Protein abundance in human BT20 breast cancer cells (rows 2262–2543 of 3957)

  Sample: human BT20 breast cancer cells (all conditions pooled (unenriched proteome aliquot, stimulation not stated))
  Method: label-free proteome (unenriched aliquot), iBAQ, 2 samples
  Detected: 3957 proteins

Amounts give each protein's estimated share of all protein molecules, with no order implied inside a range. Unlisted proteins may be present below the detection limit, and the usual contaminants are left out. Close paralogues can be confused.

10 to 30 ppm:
symbol	accession	protein_name
AARS2	Q5JTZ9	Alanine--tRNA ligase, mitochondrial
ABCC3	O15438	ATP-binding cassette sub-family C member 3
ABHD12	Q8N2K0	Lysophosphatidylserine lipase ABHD12
ABHD16A	O95870	Phosphatidylserine lipase ABHD16A
ADA	P00813	Adenosine deaminase
ADD1	P35611	Alpha-adducin
AGL	P35573	Glycogen debranching enzyme
ALDH3A1	P30838	Aldehyde dehydrogenase, dimeric NADP-preferring
ALG13	Q9NP73	UDP-N-acetylglucosamine transferase subunit ALG13
APPL1	Q9UKG1	DCC-interacting protein 13-alpha
ARHGEF2	Q92974	Rho guanine nucleotide exchange factor 2
ARL2BP	Q9Y2Y0	ADP-ribosylation factor-like protein 2-binding protein
ARPP19	P56211	cAMP-regulated phosphoprotein 19
ARRB1	P49407	Beta-arrestin-1
ASCC1	Q8N9N2	Activating signal cointegrator 1 complex subunit 1
ATL2	Q8NHH9	Atlastin-2
ATP2B4	P23634	Plasma membrane calcium-transporting ATPase 4
ATP6V1B2	P21281	V-type proton ATPase subunit B, brain isoform
ATP9A	O75110	Probable phospholipid-transporting ATPase IIA
AURKA	O14965	Aurora kinase A
BAIAP2	Q9UQB8	BAR/IMD domain-containing adapter protein 2
BAIAP2L1	Q9UHR4	BAR/IMD domain-containing adapter protein 2-like 1
BCAR1	P56945	Breast cancer anti-estrogen resistance protein 1
BCL2L12	Q9HB09	Bcl-2-like protein 12
BCS1L	Q9Y276	Mitochondrial chaperone BCS1
BIN1	O00499	Myc box-dependent-interacting protein 1
BNIP1	Q12981	Vesicle transport protein SEC20
BRK1	Q8WUW1	Protein BRICK1
BST2	Q10589	Bone marrow stromal antigen 2
BUD31	P41223	Protein BUD31 homolog
C11orf68	Q9H3H3	UPF0696 protein C11orf68
CCDC124	Q96CT7	Coiled-coil domain-containing protein 124
CD276	Q5ZPR3	CD276 antigen
CDK11B	P21127	Cyclin-dependent kinase 11B
CDK5RAP3	Q96JB5	CDK5 regulatory subunit-associated protein 3
CDK9	P50750	Cyclin-dependent kinase 9
CDKN2AIPNL	Q96HQ2	CDKN2AIP N-terminal-like protein
CERS2	Q96G23	Ceramide synthase 2
CFAP20	Q9Y6A4	Cilia- and flagella-associated protein 20
CGN	Q9P2M7	Cingulin
CHML	P26374	Rab proteins geranylgeranyltransferase component A 2
CKAP5	Q14008	Cytoskeleton-associated protein 5
CLIP1	P30622	CAP-Gly domain-containing linker protein 1
CNKSR1	Q969H4	Connector enhancer of kinase suppressor of ras 1
CNOT6L/CNOT6	Q96LI5	CCR4-NOT transcription complex subunit 6-like
COG3	Q96JB2	Conserved oligomeric Golgi complex subunit 3
COG6	Q9Y2V7	Conserved oligomeric Golgi complex subunit 6
COG8	Q96MW5	Conserved oligomeric Golgi complex subunit 8
COMMD7	Q86VX2	COMM domain-containing protein 7
COX19	Q49B96	Cytochrome c oxidase assembly protein COX19
CPSF1	Q10570	Cleavage and polyadenylation specificity factor subunit 1
CPT2	P23786	Carnitine O-palmitoyltransferase 2, mitochondrial
CRABP1	P29762	Cellular retinoic acid-binding protein 1
CRYBG1	Q9Y4K1	Beta/gamma crystallin domain-containing protein 1
CRYL1	Q9Y2S2	Lambda-crystallin homolog
CRYZL1	O95825	Quinone oxidoreductase-like protein 1
CSTF2	P33240	Cleavage stimulation factor subunit 2
CTPS2	Q9NRF8	CTP synthase 2
CTSL	P07711	Procathepsin L
DAP	P51397	Death-associated protein 1
DCTN4	Q9UJW0	Dynactin subunit 4
DDX18	Q9NVP1	ATP-dependent RNA helicase DDX18
DKC1	O60832	H/ACA ribonucleoprotein complex subunit DKC1
DLG1	Q12959	Disks large homolog 1
DMBT1	Q9UGM3	Scavenger receptor cysteine-rich domain-containing protein DMBT1
DNAJC11	Q9NVH1	DnaJ homolog subfamily C member 11
DNAJC9	Q8WXX5	DnaJ homolog subfamily C member 9
DPF2	Q92785	Zinc finger protein ubi-d4
DPP9	Q86TI2	Dipeptidyl peptidase 9
EEA1	Q15075	Early endosome antigen 1
EFL1	Q7Z2Z2	Elongation factor-like GTPase 1
EIF2B5	Q13144	Translation initiation factor eIF2B subunit epsilon
EIPR1	Q53HC9	EARP and GARP complex-interacting protein 1
ELP1	O95163	Elongator complex protein 1
ENO2	P09104	Gamma-enolase
EOGT	Q5NDL2	EGF domain-specific O-linked N-acetylglucosamine transferase
EPB41	P11171	Protein 4.1
EPS8L1	Q8TE68	Epidermal growth factor receptor kinase substrate 8-like protein 1
ESRP1	Q6NXG1	Epithelial splicing regulatory protein 1
ETHE1	O95571	Persulfide dioxygenase ETHE1, mitochondrial
EXOC2	Q96KP1	Exocyst complex component 2
EXOC4	Q96A65	Exocyst complex component 4
EXOSC2	Q13868	Exosome complex component RRP4
FAM114A2	Q9NRY5	Protein FAM114A2
FAR1	Q8WVX9	Fatty acyl-CoA reductase 1
FBXO22	Q8NEZ5	F-box only protein 22
FBXO4	Q9UKT5	F-box only protein 4
FCSK	Q8N0W3	L-fucose kinase
FHL2	Q14192	Four and a half LIM domains protein 2
FIP1L1	Q6UN15	Pre-mRNA 3'-end-processing factor FIP1
FKBP9/FKBP9P1	O95302	Peptidyl-prolyl cis-trans isomerase FKBP9
FUCA1	P04066	Tissue alpha-L-fucosidase
GALK2	Q01415	N-acetylgalactosamine kinase
GALNS	P34059	N-acetylgalactosamine-6-sulfatase
GALNT6	Q8NCL4	Polypeptide N-acetylgalactosaminyltransferase 6
GATD1	Q8NB37	Glutamine amidotransferase-like class 1 domain-containing protein 1
GBE1	Q04446	1,4-alpha-glucan-branching enzyme
GINS3	Q9BRX5	DNA replication complex GINS protein PSF3
GMDS	O60547	GDP-mannose 4,6 dehydratase
GMPR2	Q9P2T1	GMP reductase 2
GNA13	Q14344	Guanine nucleotide-binding protein subunit alpha-13
GOLPH3L	Q9H4A5	Golgi phosphoprotein 3-like
GRIPAP1	Q4V328	GRIP1-associated protein 1
GSK3B	P49841	Glycogen synthase kinase-3 beta
GTF2F2	P13984	General transcription factor IIF subunit 2
GTPBP10	A4D1E9	GTP-binding protein 10
GUSB	P08236	Beta-glucuronidase
GYG1	P46976	Glycogenin-1
HCFC1	P51610	Host cell factor 1
HDDC3	Q8N4P3	Guanosine-3',5'-bis(diphosphate) 3'-pyrophosphohydrolase MESH1
HDGFL2	Q7Z4V5	Hepatoma-derived growth factor-related protein 2
HGH1	Q9BTY7	Protein HGH1 homolog
HINT3	Q9NQE9	Adenosine 5'-monophosphoramidase HINT3
HMCES	Q96FZ2	Abasic site processing protein HMCES
HMGCS1	Q01581	Hydroxymethylglutaryl-CoA synthase, cytoplasmic
HOMER3	Q9NSC5	Homer protein homolog 3
HPF1	Q9NWY4	Histone PARylation factor 1
HSD17B11	Q8NBQ5	Estradiol 17-beta-dehydrogenase 11
HSPA2	P54652	Heat shock-related 70 kDa protein 2
HSPE1-MOB4	S4R3N1	10 kDa heat shock protein, mitochondrial
ICAM1	P05362	Intercellular adhesion molecule 1
IFT27	Q9BW83	Intraflagellar transport protein 27 homolog
INF2	Q27J81	Inverted formin-2
IRF2BPL	Q9H1B7	Probable E3 ubiquitin-protein ligase IRF2BPL
IRGQ	Q8WZA9	Immunity-related GTPase family Q protein
ISCU	Q9H1K1	Iron-sulfur cluster assembly enzyme ISCU
ISOC2	Q96AB3	Isochorismatase domain-containing protein 2
KIAA1217	Q5T5P2	Sickle tail protein homolog
KLC1	Q07866	Kinesin light chain 1
KLK6	Q92876	Kallikrein-6
L2HGDH	Q9H9P8	L-2-hydroxyglutarate dehydrogenase, mitochondrial
LGALSL	Q3ZCW2	Galectin-related protein
LNPEP	Q9UIQ6	Leucyl-cystinyl aminopeptidase
LNPK	Q9C0E8	Endoplasmic reticulum junction formation protein lunapark
LPCAT3	Q6P1A2	Lysophospholipid acyltransferase 5
LRRC57	Q8N9N7	Leucine-rich repeat-containing protein 57
LSM4	Q9Y4Z0	U6 snRNA-associated Sm-like protein LSm4
M0QYT0	M0QYT0	RRM domain-containing protein
MAGT1	Q9H0U3	Dolichyl-diphosphooligosaccharide--protein glycosyltransferase subunit MAGT1
MAIP1	Q8WWC4	m-AAA protease-interacting protein 1, mitochondrial
MANF	P55145	Mesencephalic astrocyte-derived neurotrophic factor
MAPK13	O15264	Mitogen-activated protein kinase 13
MAPKAPK2	P49137	MAP kinase-activated protein kinase 2
MCRIP1	C9JLW8	Mapk-regulated corepressor-interacting protein 1
METAP2	P50579	Methionine aminopeptidase 2
METTL1	Q9UBP6	tRNA (guanine-N(7)-)-methyltransferase
METTL13	Q8N6R0	eEF1A lysine and N-terminal methyltransferase
MGLL	Q99685	Monoglyceride lipase
MICU1	Q9BPX6	Calcium uptake protein 1, mitochondrial
MIPEP	Q99797	Mitochondrial intermediate peptidase
MMUT	P22033	Methylmalonyl-CoA mutase, mitochondrial
MORF4L1	Q9UBU8	Mortality factor 4-like protein 1
MRPL20	Q9BYC9	Large ribosomal subunit protein bL20m
MRPL28	Q13084	Large ribosomal subunit protein bL28m
MRPL37	Q9BZE1	Large ribosomal subunit protein mL37
MRPL9	Q9BYD2	Large ribosomal subunit protein bL9m
MRPS17	Q9Y2R5	Small ribosomal subunit protein uS17m
MRPS26	Q9BYN8	Small ribosomal subunit protein mS26
MRPS28	Q9Y2Q9	Small ribosomal subunit protein bS1m
MRPS6	P82932	Small ribosomal subunit protein bS6m
MRRF	Q96E11	Ribosome-recycling factor, mitochondrial
MVB12A	Q96EY5	Multivesicular body subunit 12A
MX1	P20591	Interferon-induced GTP-binding protein Mx1
MYO18A	Q92614	Unconventional myosin-XVIIIa
MYO1E	Q12965	Unconventional myosin-Ie
NAA25	Q14CX7	N-alpha-acetyltransferase 25, NatB auxiliary subunit
NCAPH	Q15003	Condensin complex subunit 2
NDUFB5	O43674	NADH dehydrogenase [ubiquinone] 1 beta subcomplex subunit 5, mitochondrial
NDUFB6	O95139	NADH dehydrogenase [ubiquinone] 1 beta subcomplex subunit 6
NEK7	Q8TDX7	Serine/threonine-protein kinase Nek7
NEMF	O60524	Ribosome quality control complex subunit NEMF
NOB1	Q9ULX3	RNA-binding protein NOB1
NOL9	Q5SY16	Polynucleotide 5'-hydroxyl-kinase NOL9
NOP2	P46087	28S rRNA (cytosine(4447)-C(5))-methyltransferase
NT5C3A	Q9H0P0	Cytosolic 5'-nucleotidase 3A
NUDT16	Q96DE0	U8 snoRNA-decapping enzyme
NUFIP2	Q7Z417	FMR1-interacting protein NUFIP2
NUP153	P49790	Nuclear pore complex protein Nup153
NUP43	Q8NFH3	Nucleoporin Nup43
OARD1	Q9Y530	ADP-ribose glycohydrolase OARD1
OPA1	O60313	Dynamin-like GTPase OPA1, mitochondrial
OSTC	Q9NRP0	Oligosaccharyltransferase complex subunit OSTC
PAPSS1	O43252	Bifunctional 3'-phosphoadenosine 5'-phosphosulfate synthase 1
PARN	O95453	Poly(A)-specific ribonuclease PARN
PARP9	Q8IXQ6	Protein mono-ADP-ribosyltransferase PARP9
PDZK1/PDZK1P1	Q5T2W1	Na(+)/H(+) exchange regulatory cofactor NHE-RF3
PGP	A6NDG6	Glycerol-3-phosphate phosphatase
PIH1D1	Q9NWS0	PIH1 domain-containing protein 1
PITHD1	Q9GZP4	PITH domain-containing protein 1
PITPNC1	Q9UKF7	Cytoplasmic phosphatidylinositol transfer protein 1
PLBD2	Q8NHP8	Putative phospholipase B-like 2
PLCB3	Q01970	1-phosphatidylinositol 4,5-bisphosphate phosphodiesterase beta-3
PNPLA4	P41247	Patatin-like phospholipase domain-containing protein 4
POLR2B	P30876	DNA-directed RNA polymerase II subunit RPB2
POU2F1/POU2F3	P14859	POU domain, class 2, transcription factor 1
PPM1A	P35813	Protein phosphatase 1A
PPP1R13L	Q8WUF5	RelA-associated inhibitor
PRKRA	O75569	Interferon-inducible double-stranded RNA-dependent protein kinase activator A
PRMT3	O60678	Protein arginine N-methyltransferase 3
PRPF6	O94906	Pre-mRNA-processing factor 6
PSAP	P07602	Prosaposin
PTBP3	O95758	Polypyrimidine tract-binding protein 3
PTDSS2	Q9BVG9	Phosphatidylserine synthase 2
PYGL	P06737	Glycogen phosphorylase, liver form
PYGO2	Q9BRQ0	Pygopus homolog 2
QRICH1	Q2TAL8	Transcriptional regulator QRICH1
RAB22A	Q9UL26	Ras-related protein Rab-22A
RAB25	P57735	Ras-related protein Rab-25
RAB3GAP1	Q15042	Rab3 GTPase-activating protein catalytic subunit
RAB9A	P51151	Ras-related protein Rab-9A
RABEP1	Q15276	Rab GTPase-binding effector protein 1
RABGGTA	Q92696	Geranylgeranyl transferase type-2 subunit alpha
RAF1	P04049	RAF proto-oncogene serine/threonine-protein kinase
RARRES1	P49788	Retinoic acid receptor responder protein 1
RBM17	Q96I25	Splicing factor 45
REPS1	Q96D71	RalBP1-associated Eps domain-containing protein 1
RNMT	O43148	mRNA cap guanine-N(7) methyltransferase
RPP30	P78346	Ribonuclease P protein subunit p30
RPS10-NUDT3	S4R435	Small ribosomal subunit protein eS10
RPS6KA1	Q15418	Ribosomal protein S6 kinase alpha-1
RTCA	O00442	RNA 3'-terminal phosphate cyclase
RTN4IP1	Q8WWV3	NAD(P)H oxidoreductase RTN4IP1, mitochondrial
SART3	Q15020	Spliceosome associated factor 3, U4/U6 recycling protein
SCRIB	Q14160	Protein scribble homolog
SCRN3	Q0VDG4	Secernin-3
SCYL1	Q96KG9	N-terminal kinase-like protein
SDCBP	O00560	Syntenin-1
SEC24B	O95487	Protein transport protein Sec24B
SEC61G	P60059	Protein transport protein Sec61 subunit gamma
SEL1L	Q9UBV2	Protein sel-1 homolog 1
SETD7	Q8WTS6	Histone-lysine N-methyltransferase SETD7
SIAE	Q9HAT2	Sialate O-acetylesterase
SMARCA5	O60264	SWI/SNF-related matrix-associated actin-dependent regulator of chromatin subfamily A member 5
SMARCB1	Q12824	SWI/SNF-related matrix-associated actin-dependent regulator of chromatin subfamily B member 1
SMC1A	Q14683	Structural maintenance of chromosomes protein 1A
SMC3	Q9UQE7	Structural maintenance of chromosomes protein 3
SMNDC1	O75940	Survival of motor neuron-related-splicing factor 30
SNX4	O95219	Sorting nexin-4
SPRYD4	Q8WW59	SPRY domain-containing protein 4
SRC	P12931	Proto-oncogene tyrosine-protein kinase Src
SRPK2	P78362	SRSF protein kinase 2
ST3GAL4	Q11206	CMP-N-acetylneuraminate-beta-galactosamide-alpha-2,3-sialyltransferase 4
STAM2	O75886	Signal transducing adapter molecule 2
STMN2	Q93045	Stathmin-2
STX16	O14662	Syntaxin-16
STX4	Q12846	Syntaxin-4
STX7	O15400	Syntaxin-7
SYMPK	Q92797	Symplekin
TBL2	Q9Y4P3	Transducin beta-like protein 2
TFAM	Q00059	Transcription factor A, mitochondrial
THOC2	Q8NI27	THO complex subunit 2
TJP3	O95049	Tight junction protein ZO-3
TNKS1BP1	Q9C0C2	182 kDa tankyrase-1-binding protein
TNPO3	Q9Y5L0	Transportin-3
TOMM20	Q15388	Mitochondrial import receptor subunit TOM20 homolog
TRIR	Q9BQ61	Telomerase RNA component interacting RNase
TRMT61A	Q96FX7	tRNA (adenine(58)-N(1))-methyltransferase catalytic subunit TRMT61A
TSR1	Q2NL82	Pre-rRNA-processing protein TSR1 homolog
TXLNA	P40222	Alpha-taxilin
TYMP	P19971	Thymidine phosphorylase
TYMS	P04818	Thymidylate synthase
U2SURP	O15042	U2 snRNP-associated SURP motif-containing protein
UBA7	P41226	Ubiquitin-like modifier-activating enzyme 7
UBE2R2	Q712K3	Ubiquitin-conjugating enzyme E2 R2
UBE4A	Q14139	Ubiquitin conjugation factor E4 A
UBIAD1	Q9Y5Z9	UbiA prenyltransferase domain-containing protein 1
UCK2	Q9BZX2	Uridine-cytidine kinase 2
UPF3B	Q9BZI7	Regulator of nonsense transcripts 3B
UQCRH/UQCRHL	P07919	Cytochrome b-c1 complex subunit 6, mitochondrial
USP8	P40818	Ubiquitin carboxyl-terminal hydrolase 8
USP9X	Q93008	Ubiquitin carboxyl-terminal hydrolase 9X
VKORC1L1	Q8N0U8	Vitamin K epoxide reductase complex subunit 1-like protein 1
VMP1	Q96GC9	Vacuole membrane protein 1
VPS16	Q9H269	Vacuolar protein sorting-associated protein 16 homolog
VPS25	Q9BRG1	Vacuolar protein-sorting-associated protein 25
VPS26B	Q4G0F5	Vacuolar protein sorting-associated protein 26B
VRK1	Q99986	Serine/threonine-protein kinase VRK1
WDR26	Q9H7D7	WD repeat-containing protein 26
XPO5	Q9HAV4	Exportin-5
XPOT	O43592	Exportin-T
XRCC1	P18887	DNA repair protein XRCC1
YTHDF2	Q9Y5A9	YTH domain-containing family protein 2